**C2orf49, Ashwin, Homo sapiens (entries 1 to 187 of 374)**

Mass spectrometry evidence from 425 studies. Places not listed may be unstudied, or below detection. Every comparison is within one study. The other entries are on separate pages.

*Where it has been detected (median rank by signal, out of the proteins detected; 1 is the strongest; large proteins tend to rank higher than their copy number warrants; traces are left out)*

soleus muscle | #1200 of 5800 (1 study)
1BR3-hTERT cells | #2100 of 7400 (1 study)
RC-K8 cells | #2300 of 7800 (1 study)
K029A cells | #2300 of 6600 (1 study)
HEK293T cells (Homo sapiens with Severe acute respiratory syndrome coronavirus 2) | #2100 of 5200 (1 study)
hematopoietic stem cells | #1700 of 3500 (1 study)
SCC61 cells | #1700 of 3300 (1 study)
A431 cells | #2600 of 8000 (2 studies, 2100 to 3100)
H1792 cells | #1600 of 2900 (1 study)
synovial fibroblasts | #1400 of 2200 (1 study)
Merkel cell carcinoma xenograft tumor (Homo sapiens with Mus musculus) | #3200 of 11000 (1 study)
BT-20 cells | #2400 of 6000 (2 studies, 1700 to 3000)
BLM cells | #2700 of 7700 (1 study)
ABC-1 cells | #1800 of 3300 (1 study)
lymphoma cell lines | #3000 of 9100 (1 study)
stem cell-derived cerebral organoids | #2400 of 5600 (1 study)
mammary xenograft tumor (Homo sapiens with Mus musculus) | #2800 of 8100 (1 study)
Hs 578T cells | #2400 of 5500 (1 study)
imBMEP-A cells | #1900 of 3500 (1 study)
skeletal muscle fibers | #1800 of 3200 (1 study)
SEM cells | #2900 of 8100 (1 study)
JSQ-3 cells | #1900 of 3300 (1 study)
melanoma cells | #2900 of 7400 (1 study)
SK-MEL-147 cells | #3000 of 8000 (1 study)
BeWo b30 cells | #2200 of 4000 (1 study)
granulosa cells | #2600 of 5700 (1 study)
AMO-1 cells | #2500 of 5300 (1 study)
HaCaT cells (Homo sapiens with Human alphaherpesvirus 1) | #2600 of 5800 (1 study)
NCI-H929 cells | #3200 of 8500 (1 study)
MDA-MB-468 cells | #3000 of 7400 (2 studies, 2500 to 3400)
LPS141 cells | #3100 of 8200 (1 study)
HT-1080 cells | #3200 of 8500 (2 studies, 2500 to 3900)
right atrium | #2600 of 5300 (1 study)
SW480 cells | #3000 of 7400 (6 studies, 1700 to 4400)
fibroblasts (Homo sapiens with Human betaherpesvirus 5) | #2900 of 6900 (1 study)
HEL cells | #2600 of 5500 (1 study)
aortic smooth muscle cells | #2600 of 5300 (1 study)
HepG2 cells | #3200 of 7800 (12 studies, middle half 3000 to 3900)
K562 cells | #3000 of 6900 (16 studies, middle half 2700 to 3600)
H460 cells | #2900 of 6500 (1 study)
LM3 cells | #2600 of 5300 (1 study)
U2OS cells | #3200 of 7500 (8 studies, middle half 3000 to 3900)
Jurkat cells | #3000 of 6700 (12 studies, middle half 2200 to 3600)
SQ20B cells | #2100 of 3200 (1 study)
T-ALL cells | #3300 of 7500 (1 study)
SaOS-2 cells | #3200 of 7000 (1 study)
mobilized peripheral blood CD34+ cells | #3500 of 8300 (1 study)
OPM-2 cells | #3500 of 8100 (1 study)
MIA PaCa-2 cells | #3100 of 6500 (4 studies, 2700 to 3700)
NCI-H1975 cells | #3500 of 7900 (1 study)
SNU-C5 cells (Homo sapiens with Escherichia coli) | #3800 of 9100 (1 study)
A1847 cells | #2600 of 4400 (1 study)
LS180 cells | #4100 of 11000 (1 study)
SNU-C5 cells | #3500 of 8000 (1 study)
SW1990 cells | #3300 of 7000 (1 study)
iPSC-derived astrocytes (Homo sapiens with JC polyomavirus) | #3500 of 7600 (1 study)
THP-1 cells | #3100 of 6100 (7 studies, 680 to 4600)
left atrium | #2900 of 5300 (1 study)
stem cell-derived cardiomyocyte aggregates | #2500 of 4000 (1 study)
SK-MEL-28 cells | #4200 of 11000 (1 study)
SW480 and SW620 cells | #2400 of 3700 (1 study)
TIG-3 cells | #3300 of 6700 (1 study)
T-REx-293 cells | #3800 of 8900 (1 study)
U937 cells | #3100 of 5800 (2 studies, 1900 to 4400)
AML cells | #3100 of 5700 (3 studies, 1800 to 3100)
embryonic stem cells | #3700 of 8100 (4 studies, 3200 to 4900)
kidney tubular epithelial cells | #3900 of 9200 (1 study)
HT-29 cells | #3800 of 8300 (4 studies, 2300 to 4200)
iPSC-derived neural cells | #3800 of 8300 (1 study)
pancreatic cancer cells | #3500 of 7000 (2 studies, 2900 to 4000)
leukemic stem/progenitor cells | #3700 of 7800 (1 study)
embryoid bodies | #3500 of 7200 (1 study)
KBM-7 cells | #3600 of 7500 (1 study)
MM.1S cells | #3500 of 6800 (5 studies, 2600 to 4400)
293T cells (Homo sapiens with Severe acute respiratory syndrome coronavirus 2) | #3600 of 7600 (1 study)
Panc-1 cells | #3300 of 6200 (6 studies, 730 to 3900)
AC16 cells (Homo sapiens with Severe acute respiratory syndrome coronavirus 2) | #2800 of 4400 (1 study)
SH-SY5Y cells | #3800 of 8000 (10 studies, middle half 3200 to 4100)
patient-derived glioblastoma cells | #2700 of 4100 (1 study)
EBC-1 cells | #3600 of 7100 (1 study)
cerebral organoids | #3700 of 7500 (3 studies, 2300 to 4700)
hESC-derived organoids | #3600 of 7200 (1 study)
HL-60 cells | #3200 of 5600 (2 studies, 2300 to 4100)
VCaP cells | #3600 of 7100 (1 study)
induced pluripotent stem cells | #3800 of 7700 (7 studies, 1600 to 5500)
KM12SM cells | #3500 of 6700 (1 study)
HEK293 cells | #3600 of 7100 (24 studies, middle half 3000 to 3800)
293T cells | #3700 of 7600 (1 study)
iPSC-derived cardiomyocytes | #4500 of 11000 (1 study)
1321N1 cells | #4500 of 11000 (1 study)
mammary epithelial and breast cancer cell lines | #2800 of 4300 (1 study)
MD55A3 cells | #3800 of 7700 (1 study)
skin tumor | #3500 of 6500 (1 study)
LP-1 cells | #3900 of 8100 (1 study)
naive pluripotent stem cells | #2800 of 4300 (1 study)
MEL202 R625G-DEG cells | #3900 of 7900 (1 study)
HEK293T cells | #3700 of 7000 (19 studies, middle half 3000 to 4100)
GP2d cells | #3400 of 6200 (1 study)
colorectal cancer organoids | #3500 of 6400 (1 study)
trophectoderm-like cells | #4100 of 8600 (1 study)
A549 cells (Homo sapiens with Human adenovirus C serotype 5) | #3300 of 5600 (1 study)
MFM223 and MDA-MB-231 cells | #3700 of 6900 (1 study)
foreskin fibroblasts | #3800 of 7200 (1 study)
neural progenitor cells | #3800 of 7500 (2 studies, 3600 to 4000)
OCI-Ly1 cells | #3900 of 7900 (1 study)
CD34+ hematopoietic stem/progenitor cells | #3700 of 7000 (1 study)
MDA-MB-231 cells | #3600 of 6600 (9 studies, middle half 2900 to 4200)
RKO cells | #3800 of 7100 (4 studies, 2400 to 4800)
SK-N-SH cells (Homo sapiens with Severe acute respiratory syndrome coronavirus 2) | #3000 of 4600 (1 study)
DLD-1 cells | #3900 of 7800 (4 studies, 2600 to 5200)
JJN-3 cells | #4100 of 8400 (1 study)
A2780 cells | #3900 of 7600 (2 studies, 2700 to 5100)
GSC456 glioblastoma stem cells | #3700 of 7000 (1 study)
KMS-34 cells | #3100 of 4700 (1 study)
prostate cancer cells | #4100 of 8400 (2 studies, 4000 to 4200)
COR-L24 cells | #4100 of 8500 (1 study)
mesenchymal stem cells | #3700 of 6900 (2 studies, 2700 to 4800)
Ramos cells | #3300 of 5500 (4 studies, 2800 to 4000)
neural stem cells | #4100 of 8400 (2 studies, 3900 to 4400)
cancer cell lines | #3800 of 7300 (1 study)
nasal epithelium ALI culture | #3000 of 4300 (1 study)
THP-1 macrophages | #3400 of 5500 (2 studies)
nasal epithelium ALI culture (Homo sapiens with Severe acute respiratory syndrome coronavirus 2) | #3000 of 4300 (1 study)
JeKo-1 cells | #3400 of 5500 (1 study)
NB1 cells | #4200 of 8300 (2 studies, 3400 to 4900)
T cells | #3300 of 5100 (1 study)
neurons | #3500 of 5800 (1 study)
AC16 cells | #3700 of 6500 (2 studies, 3500 to 3900)
HFFF2 cells (Homo sapiens with Human betaherpesvirus 5) | #3800 of 6800 (1 study)
KM12C cells | #3800 of 6800 (1 study)
HCT116 cells | #3700 of 6500 (14 studies, middle half 3200 to 4100)
fibroblasts | #3900 of 7000 (4 studies, 430 to 4800)
LNCaP AI cells | #3800 of 6700 (1 study)
SUM159PT cells | #3700 of 6400 (3 studies, 3200 to 3800)
giant cell tumor of bone cells | #3900 of 7000 (1 study)
SU.86.86 cells | #4100 of 7900 (1 study)
22Rv1 cells | #3800 of 6700 (3 studies, 3200 to 4600)
AGS cells | #3700 of 6500 (2 studies, 2700 to 4800)
MEG-01 cells | #4000 of 7300 (2 studies, 3900 to 4100)
PC-3 cells | #4000 of 7200 (4 studies, 2300 to 4700)
LS174T cells | #3600 of 6000 (1 study)
TT cells | #4200 of 8100 (1 study)
cultured cancer cells | #4300 of 8300 (1 study)
SW620 cells | #3900 of 6800 (3 studies, 3600 to 4600)
LNCaP cells | #4400 of 8800 (1 study)
MOLT-4 cells | #3600 of 5600 (2 studies, 3100 to 4000)
AsPC-1 cells | #3900 of 6700 (1 study)
cortical organoids | #3300 of 4900 (3 studies, 3100 to 3500)
CD4+ T cells | #4200 of 7700 (2 studies, 3500 to 4900)
RPMI-8226 cells | #3300 of 4900 (3 studies, 310 to 3400)
naive T cells | #3500 of 5400 (1 study)
MCF-7 cells | #3900 of 6600 (13 studies, middle half 3000 to 4300)
double-positive cells | #3600 of 5800 (1 study)
SK-N-BE(2) cells | #3900 of 6600 (2 studies, 3800 to 3900)
A549 cells | #4200 of 7700 (10 studies, middle half 3500 to 4900)
Caco-2 cells (Homo sapiens with Severe acute respiratory syndrome coronavirus 2) | #3800 of 6100 (2 studies, 3000 to 4500)
HMC3 cells | #4300 of 8100 (2 studies, 3500 to 5200)
NCI-H2030 cells | #3600 of 5600 (2 studies, 3000 to 4200)
osteosarcoma cells | #4100 of 7100 (1 study)
dermal fibroblasts | #4100 of 7200 (2 studies, 2600 to 5600)
SW1463 cells | #4500 of 8600 (1 study)
HAP1 cells | #4100 of 7100 (9 studies, middle half 3400 to 4500)
LGG275 astrocytoma cells | #3600 of 5300 (1 study)
medulloblastoma | #4300 of 7700 (2 studies, 3800 to 4800)
lentoid bodies | #4600 of 8700 (1 study)
A375 cells | #4000 of 6800 (7 studies, 2900 to 4800)
Huh7 cells | #4400 of 8200 (5 studies, 3200 to 4600)
SK-MEL-2 cells | #4000 of 6600 (1 study)
gastric cancer cell lines | #4300 of 7500 (1 study)
A549 cells (Homo sapiens with Influenza A virus) | #4700 of 8800 (2 studies, 4200 to 5200)
umbilical vein endothelial cells | #4000 of 6500 (1 study)
HUVEC-CS cells | #3800 of 5900 (1 study)
HFFF-TERT fibroblasts (Homo sapiens with Human betaherpesvirus 5) | #4400 of 7800 (1 study)
renal proximal tubular epithelial cells | #4400 of 7500 (1 study)
SK-N-BE(2) cells (Homo sapiens with Human alphaherpesvirus 3) | #3700 of 5600 (1 study)
renal proximal tubular epithelial cells (Homo sapiens with BK polyomavirus) | #4300 of 7500 (1 study)
cervical squamous cell carcinoma cells | #4000 of 6300 (1 study)
MCF7 and T47D cells | #4300 of 7400 (1 study)
HMy2.C1R cells | #4400 of 7700 (1 study)
telencephalic organoids | #3900 of 5900 (1 study)
colon organoids | #4400 of 7500 (1 study)
lung | #5000 of 9800 (2 studies, 4900 to 5100)
KCNR cells | #4700 of 8700 (1 study)
A-498 cells | #4400 of 7400 (1 study)
Huh7 cells (Homo sapiens with Severe acute respiratory syndrome coronavirus 2) | #4400 of 7600 (1 study)
WM239A cells | #4300 of 7200 (1 study)
DKFZ-BT66 cells | #3800 of 5700 (1 study)